## 5570205, Fumarate hydratase, Aedes aegypti

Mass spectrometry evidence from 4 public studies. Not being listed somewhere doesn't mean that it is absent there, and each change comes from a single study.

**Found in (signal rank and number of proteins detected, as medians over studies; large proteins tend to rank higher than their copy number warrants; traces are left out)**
larva; no. 82 of 860 (1 study)
embryo (Aedes aegypti with Wolbachia pipientis); no. 140 of 1000 (1 study)
midgut; no. 240 of 2900 (1 study)
testis (Aedes aegypti with Wolbachia pipientis); no. 520 of 2400 (1 study)
Aag-2 cells (Aedes aegypti with Chikungunya virus); no. 470 of 1300 (1 study)
Aag-2 cells; no. 690 of 1400 (1 study)

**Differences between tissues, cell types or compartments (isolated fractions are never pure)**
early embryo vs testis, in Aedes aegypti: 2.4-fold higher (n=3)